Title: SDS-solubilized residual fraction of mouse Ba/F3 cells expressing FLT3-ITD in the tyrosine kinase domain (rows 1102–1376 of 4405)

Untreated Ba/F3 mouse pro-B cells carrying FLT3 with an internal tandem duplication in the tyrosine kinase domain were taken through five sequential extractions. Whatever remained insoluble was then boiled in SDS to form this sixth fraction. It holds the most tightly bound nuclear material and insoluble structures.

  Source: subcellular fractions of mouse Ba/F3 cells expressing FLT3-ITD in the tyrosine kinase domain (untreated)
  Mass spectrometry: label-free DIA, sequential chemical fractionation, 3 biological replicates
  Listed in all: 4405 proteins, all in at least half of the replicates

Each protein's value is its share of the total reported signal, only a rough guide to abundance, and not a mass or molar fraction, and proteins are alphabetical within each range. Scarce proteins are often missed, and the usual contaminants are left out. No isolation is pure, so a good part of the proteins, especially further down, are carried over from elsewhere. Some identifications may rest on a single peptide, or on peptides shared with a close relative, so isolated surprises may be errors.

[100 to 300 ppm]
Symbol	Protein id	Protein name	Annotated in
3110082I17Rik	3110082I17Rik		
Acads	Q07417	Short-chain specific acyl-CoA dehydrogenase, mitochondrial	mitochondrion
Acot7	Q91V12	Cytosolic acyl coenzyme A thioester hydrolase	cytoplasm and cytosol
Acp1	Q9D358	Low molecular weight phosphotyrosine protein phosphatase	cytoplasm
Adam10	O35598	Disintegrin and metalloproteinase domain-containing protein 10	cell membrane and Golgi
Aen	Q9CZI9	Apoptosis-enhancing nuclease	nucleus and nucleolus
Aip	O08915	AH receptor-interacting protein	cytoplasm
Ak3	Q9WTP7	GTP:AMP phosphotransferase AK3, mitochondrial	mitochondrion
Anxa5	P48036	Annexin A5	
Anxa7	Q07076	Annexin A7	
Aqr	Q8CFQ3	RNA helicase aquarius	nucleus and nucleoplasm
Arfgap1	Q9EPJ9	ADP-ribosylation factor GTPase-activating protein 1	cytoplasm and Golgi
Arhgap1	Q5FWK3	Rho GTPase-activating protein 1	cytoplasm
Arid1a	A2BH40	AT-rich interactive domain-containing protein 1A	nucleus
Arpc5l	Q9D898	Actin-related protein 2/3 complex subunit 5-like protein	cytoplasm and cytoskeleton
Atad2	Q8CDM1	ATPase family AAA domain-containing protein 2	nucleus
Atic	Q9CWJ9	Bifunctional purine biosynthesis protein ATIC	cytoplasm and cytosol
Atp1a1	Q8VDN2	Sodium/potassium-transporting ATPase subunit alpha-1	cell membrane and basolateral cell membrane
Atp6v1f	Q9D1K2	V-type proton ATPase subunit F	cytoplasmic vesicle and secretory vesicle
Bcap31	Q61335	B-cell receptor-associated protein 31	endoplasmic reticulum
Birc5	O70201	Baculoviral IAP repeat-containing protein 5	cytoplasm and nucleus
Bnip1	Q6QD59	Vesicle transport protein SEC20	endoplasmic reticulum and mitochondrion
Brd7	O88665	Bromodomain-containing protein 7	nucleus and chromosome
Bzw2	Bzw2		
Capza2	P47754	F-actin-capping protein subunit alpha-2	
Cdc37	Q61081	Hsp90 co-chaperone Cdc37	cytoplasm
Cdca5	Q9CPY3	Sororin	nucleus and chromosome
Cdk9	Q99J95	Cyclin-dependent kinase 9	nucleus and cytoplasm
Cdkn2aip	Q8BI72	CDKN2A-interacting protein	nucleus and nucleoplasm
Cebpb	P28033	CCAAT/enhancer-binding protein beta	nucleus and cytoplasm
Cggbp1	Q8BHG9	CGG triplet repeat-binding protein 1	nucleus
Chaf1b	Q9D0N7	Chromatin assembly factor 1 subunit B	nucleus and cytoplasm
Chchd6	Q91VN4	MICOS complex subunit Mic25	mitochondrion
Chd2	E9PZM4	Chromodomain-helicase-DNA-binding protein 2	nucleus
Cisd1	Q91WS0	CDGSH iron-sulfur domain-containing protein 1	mitochondrion
Clpp	O88696	ATP-dependent Clp protease proteolytic subunit, mitochondrial	mitochondrion
Colgalt1	Q8K297	Procollagen galactosyltransferase 1	endoplasmic reticulum
Comtd1	Q8BIG7	Catechol O-methyltransferase domain-containing protein 1	membrane
Copb1	Q9JIF7	Coatomer subunit beta	cytoplasm and Golgi
Cope	O89079	Coatomer subunit epsilon	cytoplasm and Golgi
Cox15	Q8BJ03	Heme A synthase COX15	mitochondrion
Cpne3	Q8BT60	Copine-3	nucleus and cytoplasm
Cse1l	Q9ERK4	Exportin-2	cytoplasm and nucleus
Csnk2b	P67871	Casein kinase II subunit beta	nucleus
Ctnna1	P26231	Catenin alpha-1	cytoplasm and cytoskeleton
Ctnnbl1	Q9CWL8	Beta-catenin-like protein 1	nucleus
Ctps2	P70303	CTP synthase 2	
Ctsa	P16675	Lysosomal protective protein	lysosome
Cybc1	Q3TYS2	Cytochrome b-245 chaperone 1	endoplasmic reticulum
Dbt	P53395	Lipoamide acyltransferase component of branched-chain alpha-keto acid dehydrogenase complex, mitochondrial	mitochondrion
Ddx31	Q6NZQ2	ATP-dependent DNA helicase DDX31	nucleus and nucleolus
Ddx52	Q8K301	Probable ATP-dependent RNA helicase DDX52	nucleus and nucleolus
Dhodh	O35435	Dihydroorotate dehydrogenase (quinone), mitochondrial	mitochondrion
Dhrs4	Q99LB2	Dehydrogenase/reductase SDR family member 4	peroxisome
Dhx33	Q80VY9	ATP-dependent RNA helicase DHX33	nucleus and nucleolus
Diaph1	O08808	Protein diaphanous homolog 1	cell membrane and cell projection
Dmap1	Q9JI44	DNA methyltransferase 1-associated protein 1	nucleus and cytoplasm
Dnajb11	Q99KV1	DnaJ homolog subfamily B member 11	endoplasmic reticulum
Dnajb6	O54946	DnaJ homolog subfamily B member 6	cytoplasm and perinuclear region
Dnajc15	Q78YY6	DnaJ homolog subfamily C member 15	mitochondrion
Dnajc2	P54103	DnaJ homolog subfamily C member 2	nucleus and cytoplasm
Dnajc8	Q6NZB0	DnaJ homolog subfamily C member 8	nucleus
Dnajc9	Q91WN1	DnaJ homolog subfamily C member 9	nucleus and cytoplasm
Dnmt3a	O88508	DNA (cytosine-5)-methyltransferase 3A	nucleus and chromosome
Dock2	Q8C3J5	Dedicator of cytokinesis protein 2	endomembrane system and cytoplasm
Dpm1	O70152	Dolichol-phosphate mannosyltransferase subunit 1	endoplasmic reticulum
Dtd1	Q9DD18	D-aminoacyl-tRNA deacylase 1	nucleus and cytoplasm
Dync1li1	Q8R1Q8	Cytoplasmic dynein 1 light intermediate chain 1	cytoplasm and chromosome
Ebp	P70245	3-beta-hydroxysteroid-Delta(8),Delta(7)-isomerase	endoplasmic reticulum and nucleus
Edf1	Q9JMG1	Endothelial differentiation-related factor 1	cytoplasm and nucleus
Eed	Q921E6	Polycomb protein EED	nucleus and chromosome
Ehd1	Q9WVK4	EH domain-containing protein 1	recycling endosome membrane and early endosome membrane
Eif2a	Q8BJW6	Eukaryotic translation initiation factor 2A	
Eif4e	P63073	Eukaryotic translation initiation factor 4E	cytoplasm and p-body
Eif4g2	Q62448	Eukaryotic translation initiation factor 4 gamma 2	
Eif5b	Q05D44	Eukaryotic translation initiation factor 5B	cytoplasm
Emc8	O70378	ER membrane protein complex subunit 8	endoplasmic reticulum
Eprs	Eprs		
Epx	P49290	Eosinophil peroxidase	cytoplasmic granule
Esf1	Q3V1V3	ESF1 homolog	nucleus and nucleolus
Exosc2	Q8VBV3	Exosome complex component RRP4	cytoplasm and nucleus
Exosc6	Q8BTW3	Exosome complex component MTR3	cytoplasm and nucleus
Ezh2	Q61188	Histone-lysine N-methyltransferase EZH2	nucleus and chromosome
Fam98b	Q80VD1	Protein FAM98B	nucleus and cytoplasm
Far1	Q922J9	Fatty acyl-CoA reductase 1	peroxisome
Farsb	Q9WUA2	Phenylalanine--tRNA ligase beta subunit	cytoplasm
Fh	P97807	Fumarate hydratase, mitochondrial	mitochondrion and cytoplasm
Flnb	Q80X90	Filamin-B	cytoplasm and cell cortex
Fndc3a	Q8BX90	Fibronectin type-III domain-containing protein 3A	Golgi
Gak	Q99KY4	Cyclin-G-associated kinase	cytoplasm and perinuclear region
Gfi1b	O70237	Zinc finger protein Gfi-1b	nucleus
Ghitm	Q91VC9	Growth hormone-inducible transmembrane protein	mitochondrion
Glrx	Q9QUH0	Glutaredoxin-1	cytoplasm
Gnl2	Q99LH1	Nucleolar GTP-binding protein 2	nucleus and nucleolus
Gtf2i	Q9ESZ8	General transcription factor II-I	cytoplasm and nucleus
Hcls1	P49710	Hematopoietic lineage cell-specific protein	mitochondrion
Hemgn	Q9ERZ0	Hemogen	nucleus
Hexb	P20060	Beta-hexosaminidase subunit beta	lysosome and cytoplasmic vesicle
Hira	Q61666	Protein HIRA	nucleus and pml body
Hmg20a	Q9DC33	High mobility group protein 20A	nucleus
Hmgn5	Q9JL35	High mobility group nucleosome-binding domain-containing protein 5	nucleus
Hnrnph3	Hnrnph3		
Ifitm1	Q9D103	Interferon-induced transmembrane protein 1	cell membrane and lysosome
Ints1	Q6P4S8	Integrator complex subunit 1	nucleus
Ipo5	Q8BKC5	Importin-5	cytoplasm and nucleus
Itga2b	Q9QUM0	Integrin alpha-IIb	membrane
Itpr2	Q9Z329	Inositol 1,4,5-trisphosphate-gated calcium channel ITPR2	endoplasmic reticulum and cytoplasmic vesicle
Kif11	Q6P9P6	Kinesin-like protein KIF11	cytoplasm and cytoskeleton
Kif20b	Q80WE4	Kinesin-like protein KIF20B	nucleus and cytoplasm
Kif2a	P28740	Kinesin-like protein KIF2A	cytoplasm and cytoskeleton
Knop1	Q9Z2Q2	Lysine-rich nucleolar protein 1	nucleus and nucleolus
Kpna1	Q60960	Importin subunit alpha-5	cytoplasm and nucleus
Kri1	Q8VDQ9	Protein KRI1 homolog	
Krt19	P19001	Keratin, type I cytoskeletal 19	
Larp4	Q8BWW4	La-related protein 4	cytoplasm and stress granule
Larp7	Q05CL8	La-related protein 7	nucleus and nucleoplasm
Las1l	A2BE28	Ribosomal biogenesis protein LAS1L	nucleus and nucleolus
Lig1	P37913	DNA ligase 1	nucleus
Lman1	Q9D0F3	Protein ERGIC-53	endoplasmic reticulum and Golgi
Lta4h	P24527	Leukotriene A-4 hydrolase	cytoplasm
Magt1	Q9CQY5	Dolichyl-diphosphooligosaccharide--protein glycosyltransferase subunit MAGT1	cell membrane and endoplasmic reticulum
Map2k1	P31938	Dual specificity mitogen-activated protein kinase kinase 1	cytoplasm and cytoskeleton
Mapre1	Q61166	Microtubule-associated protein RP/EB family member 1	cytoplasm and cytoskeleton
Max	P28574	Protein max	nucleus and cell projection
Mdc1	Q5PSV9	Mediator of DNA damage checkpoint protein 1	nucleus and chromosome
Mdn1	Mdn1		
Mfsd10	Q9D2V8	Major facilitator superfamily domain-containing protein 10	nucleus and cell membrane
Mgst2	A2RST1	Microsomal glutathione S-transferase 2	endoplasmic reticulum and microsome membrane
Mia2	Q91ZV0	Melanoma inhibitory activity protein 2	endoplasmic reticulum
Mrpl14	Q9D1I6	Large ribosomal subunit protein uL14m	mitochondrion
Mrpl38	Q8K2M0	Large ribosomal subunit protein mL38	mitochondrion
Mrpl40	Q9Z2Q5	Large ribosomal subunit protein mL40	mitochondrion
Mrpl46	Q9EQI8	Large ribosomal subunit protein mL46	mitochondrion
Mrrf	Q9D6S7	Ribosome-recycling factor, mitochondrial	mitochondrion
Mtch2	Q791V5	Mitochondrial carrier homolog 2	mitochondrion
Mtx2	O88441	Metaxin-2	mitochondrion
Ncbp3	Q8BZR9	Nuclear cap-binding protein subunit 3	nucleus and cytoplasm
Ndc1	Q8VCB1	Nucleoporin NDC1	nucleus and nuclear pore complex
Ndufa10	Q99LC3	NADH dehydrogenase [ubiquinone] 1 alpha subcomplex subunit 10, mitochondrial	mitochondrion
Ndufa5	Q9CPP6	NADH dehydrogenase [ubiquinone] 1 alpha subcomplex subunit 5	mitochondrion
Ndufa6	Q9CQZ5	NADH dehydrogenase [ubiquinone] 1 alpha subcomplex subunit 6	mitochondrion
Ndufb3	Q9CQZ6	NADH dehydrogenase [ubiquinone] 1 beta subcomplex subunit 3	mitochondrion
Ndufb4	Q9CQC7	NADH dehydrogenase [ubiquinone] 1 beta subcomplex subunit 4	mitochondrion
Ndufb8	Q9D6J5	NADH dehydrogenase [ubiquinone] 1 beta subcomplex subunit 8, mitochondrial	mitochondrion
Ndufs2	Q91WD5	NADH dehydrogenase [ubiquinone] iron-sulfur protein 2, mitochondrial	mitochondrion
Ndufs5	Q99LY9	NADH dehydrogenase [ubiquinone] iron-sulfur protein 5	mitochondrion
Ndufs6	P52503	NADH dehydrogenase [ubiquinone] iron-sulfur protein 6, mitochondrial	mitochondrion
Ndufs7	Q9DC70	NADH dehydrogenase [ubiquinone] iron-sulfur protein 7, mitochondrial	mitochondrion
Nipsnap1	O55125	Protein NipSnap homolog 1	mitochondrion
Nle1	Q8VEJ4	Notchless protein homolog 1	nucleus and nucleolus
Nol10	Q5RJG1	Nucleolar protein 10	nucleus and nucleolus
Nol7	Q9D7Z3	U3 small nucleolar RNA-associated protein NOL7	nucleus and nucleolus
Nrf1	Q9WU00	Nuclear respiratory factor 1	nucleus
Nrm	Q8VC65	Nurim	nucleus
Nsfl1c	Q9CZ44	NSFL1 cofactor p47	nucleus and Golgi
Nt5c3a	Q9D020	Cytosolic 5'-nucleotidase 3A	cytoplasm
Nudt5	Q9JKX6	ADP-sugar pyrophosphatase	nucleus
Nup107	Q8BH74	Nuclear pore complex protein Nup107	nucleus and nuclear pore complex
Nup188	Q6ZQH8	Nucleoporin NUP188	nucleus and nuclear pore complex
Nup85	Q8R480	Nuclear pore complex protein Nup85	nucleus and nuclear pore complex
Oat	P29758	Ornithine aminotransferase, mitochondrial	mitochondrion
Ociad1	Q9CRD0	OCIA domain-containing protein 1	endosome
Orc2	Q60862	Origin recognition complex subunit 2	nucleus
P4ha1	Q60715	Prolyl 4-hydroxylase subunit alpha-1	endoplasmic reticulum
Pam16	Q9CQV1	Mitochondrial import inner membrane translocase subunit TIM16	mitochondrion
Pbrm1	Q8BSQ9	Protein polybromo-1	nucleus
Pdcd6ip	Q9WU78	Programmed cell death 6-interacting protein	cytoplasm and cytosol
Pelp1	Q9DBD5	Proline-, glutamic acid- and leucine-rich protein 1	nucleus and nucleolus
Pgm1	Q9D0F9	Phosphoglucomutase-1	cytoplasm
Pgp	Q8CHP8	Glycerol-3-phosphate phosphatase	
Pgrmc2	Q80UU9	Membrane-associated progesterone receptor component 2	membrane and nucleus
Pigs	Q6PD26	GPI-anchor transamidase component PIGS	endoplasmic reticulum
Pinx1	Q9CZX5	PIN2/TERF1-interacting telomerase inhibitor 1	nucleus and nucleolus
Pml	Q60953	Protein PML	nucleus and nucleoplasm
Pnkp	Q9JLV6	Bifunctional polynucleotide phosphatase/kinase	nucleus
Pnp	P23492	Purine nucleoside phosphorylase	cytoplasm
Pnpt1	Q8K1R3	Polyribonucleotide nucleotidyltransferase 1, mitochondrial	cytoplasm and mitochondrion
Pogz	Q8BZH4	Pogo transposable element with ZNF domain	nucleus and chromosome
Polr1c	P52432	DNA-directed RNA polymerases I and III subunit RPAC1	nucleus and cytoplasm
Polr1e	Q8K202	DNA-directed RNA polymerase I subunit RPA49	nucleus and nucleolus
Polr2l	P62876	DNA-directed RNA polymerases I, II, and III subunit RPABC5	nucleus and nucleolus
Ppie	Q9QZH3	Peptidyl-prolyl cis-trans isomerase E	nucleus
Ppig	A2AR02	Peptidyl-prolyl cis-trans isomerase G	nucleus
Ppil3	Q9D6L8	Peptidyl-prolyl cis-trans isomerase-like 3	
Ppp1r8	Q8R3G1	Nuclear inhibitor of protein phosphatase 1	nucleus
Prmt1	Q9JIF0	Protein arginine N-methyltransferase 1	nucleus and nucleoplasm
Psma6	Q9QUM9	Proteasome subunit alpha type-6	cytoplasm and nucleus
Psmb2	Q9R1P3	Proteasome subunit beta type-2	cytoplasm and nucleus
Psmb4	P99026	Proteasome subunit beta type-4	cytoplasm and nucleus
Psmb6	Q60692	Proteasome subunit beta type-6	cytoplasm and nucleus
Psmc2	P46471	26S proteasome regulatory subunit 7	cytoplasm
Psmc3	O88685	26S proteasome regulatory subunit 6A	cytoplasm and nucleus
Psmc5	P62196	26S proteasome regulatory subunit 8	cytoplasm and nucleus
Psmd1	Q3TXS7	26S proteasome non-ATPase regulatory subunit 1	
Psmd11	Q8BG32	26S proteasome non-ATPase regulatory subunit 11	
Psmd4	O35226	26S proteasome non-ATPase regulatory subunit 4	
Rab15	Q8K386	Ras-related protein Rab-15	cell membrane
Rab1b	Q9D1G1	Ras-related protein Rab-1B	cytoplasm and membrane
Raver1	Q9CW46	Ribonucleoprotein PTB-binding 1	nucleus and cytoplasm
Rbpms	Q9WVB0	RNA-binding protein with multiple splicing	nucleus and cytoplasm
Rdx	P26043	Radixin	cell membrane and cytoplasm
Rexo4	Q6PAQ4	RNA exonuclease 4	nucleus and nucleolus
Rfc1	P35601	Replication factor C subunit 1	nucleus
Rif1	Q6PR54	Telomere-associated protein RIF1	nucleus and chromosome
Rprd2	Q6NXI6	Regulation of nuclear pre-mRNA domain-containing protein 2	
Rrp12	Q6P5B0	RRP12-like protein	nucleus and nucleolus
Rrp8	Q9DB85	Ribosomal RNA-processing protein 8	nucleus and nucleolus
Rsf1	Rsf1		
Rsu1	Q01730	Ras suppressor protein 1	
Runx1	Q03347	Runt-related transcription factor 1	nucleus
S100a11	P50543	Protein S100-A11	cytoplasm and nucleus
S100a14	Q9D2Q8	Protein S100-A14	cytoplasm
S100a6	P14069	Protein S100-A6	nucleus and cytoplasm
Sdha	Q8K2B3	Succinate dehydrogenase [ubiquinone] flavoprotein subunit, mitochondrial	mitochondrion
Sec11c	Q9D8V7	Signal peptidase complex catalytic subunit SEC11C	endoplasmic reticulum
Sec13	Q9D1M0	Protein SEC13 homolog	cytoplasmic vesicle and copii-coated vesicle membrane
Sec61b	Q9CQS8	Protein transport protein Sec61 subunit beta	endoplasmic reticulum
Sec63	Q8VHE0	Translocation protein SEC63 homolog	endoplasmic reticulum
Senp3	Q9EP97	Sentrin-specific protease 3	nucleus and nucleolus
Sep-01	Sep-01		
Sf3b5	Q923D4	Splicing factor 3B subunit 5	nucleus
Sfxn3	Q91V61	Sideroflexin-3	mitochondrion
Sh3bgrl	Q9JJU8	Adapter Sh3bgrl	cytoplasm and cytosol
Snf8	Q9CZ28	Vacuolar-sorting protein SNF8	cytoplasm and endosome membrane
Specc1l	Q2KN98	Cytospin-A	cytoplasm and cytoskeleton
Spi1	P17433	Transcription factor PU.1	nucleus
Srm	Q64674	Spermidine synthase	
Srp19	Q9D7A6	Signal recognition particle 19 kDa protein	cytoplasm and nucleus
Srp54	P14576	Signal recognition particle subunit SRP54	nucleus and cytoplasm
Stag1	Q9D3E6	Cohesin subunit SA-1	nucleus and chromosome
Stag2	O35638	Cohesin subunit SA-2	nucleus and chromosome
Stk26	Q99JT2	Serine/threonine-protein kinase 26	cytoplasm and Golgi
Strap	Q9Z1Z2	Serine-threonine kinase receptor-associated protein	cytoplasm and nucleus
Strbp	Q91WM1	Spermatid perinuclear RNA-binding protein	cytoplasm and cytoskeleton
Supt5h	O55201	Transcription elongation factor SPT5	nucleus
Supt6h	Q62383	Transcription elongation factor SPT6	nucleus
Svil	Q8K4L3	Supervillin	cell membrane and cytoplasm
Syf2	Q9D198	Pre-mRNA-splicing factor SYF2	nucleus
Syt4	P40749	Synaptotagmin-4	cytoplasmic vesicle and secretory vesicle
Tacc1	Q6Y685	Transforming acidic coiled-coil-containing protein 1	cytoplasm and nucleus
Tapbp	Q9R233	Tapasin	endoplasmic reticulum
Thoc3	Q8VE80	THO complex subunit 3	nucleus
Thoc6	Q5U4D9	THO complex subunit 6 homolog	nucleus
Tial1	P70318	Nucleolysin TIAR	nucleus and cytoplasm
Timm10	P62073	Mitochondrial import inner membrane translocase subunit Tim10	mitochondrion
Timm50	Q9D880	Mitochondrial import inner membrane translocase subunit TIM50	mitochondrion
Tmem11	Q8BK08	Transmembrane protein 11, mitochondrial	mitochondrion
Tmem205	Q91XE8	Transmembrane protein 205	membrane
Tmem33	Q9CR67	Transmembrane protein 33	endoplasmic reticulum and melanosome
Tmod3	Q9JHJ0	Tropomodulin-3	cytoplasm and cytoskeleton
Tmx4	Q8C0L0	Thioredoxin-related transmembrane protein 4	nucleus and endoplasmic reticulum
Tomm40	Q9QYA2	Mitochondrial import receptor subunit TOM40 homolog	mitochondrion
Tpm1	P58771	Tropomyosin alpha-1 chain	cytoplasm and cytoskeleton
Tpt1	P63028	Translationally-controlled tumor protein	cytoplasm
Ubap2	Q91VX2	Ubiquitin-associated protein 2	nucleus and chromosome
Ube2j1	Q9JJZ4	Ubiquitin-conjugating enzyme E2 J1	endoplasmic reticulum
Ubqln1	Q8R317	Ubiquilin-1	nucleus and cytoplasm
Ubxn4	Q8VCH8	UBX domain-containing protein 4	endoplasmic reticulum and nucleus
Uchl5	Q9WUP7	Ubiquitin carboxyl-terminal hydrolase isozyme L5	cytoplasm and nucleus
Ufsp2	Q99K23	Ufm1-specific protease 2	endoplasmic reticulum and cytoplasm
Uqcrb	Q9D855	Cytochrome b-c1 complex subunit 7	mitochondrion
Urb1	Q571H0	Nucleolar pre-ribosomal-associated protein 1	nucleus and nucleolus
Urb2	Urb2		
Usp7	Q6A4J8	Ubiquitin carboxyl-terminal hydrolase 7	nucleus and cytoplasm
Utp20	Q5XG71	Small subunit processome component 20 homolog	nucleus and nucleolus
Vasp	P70460	Vasodilator-stimulated phosphoprotein	cytoplasm and cytoskeleton
Was	P70315	Actin nucleation-promoting factor WAS	cytoplasm and cytoskeleton
Wdr18	Q4VBE8	WD repeat-containing protein 18	nucleus and nucleolus
Xpnpep1	Q6P1B1	Xaa-Pro aminopeptidase 1	cytoplasm and cytosol
Yars	Yars		
Ylpm1	Q9R0I7	YLP motif-containing protein 1	nucleus
Ywhab	Q9CQV8	14-3-3 protein beta/alpha	cytoplasm and melanosome
Zc3h13	E9Q784	Zinc finger CCCH domain-containing protein 13	nucleus and nucleoplasm
Zc3h15	Q3TIV5	Zinc finger CCCH domain-containing protein 15	cytoplasm and nucleus

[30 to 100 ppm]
Symbol	Accession	Description	Annotated in
Hdac2	P70288	Histone deacetylase 2	nucleus and cytoplasm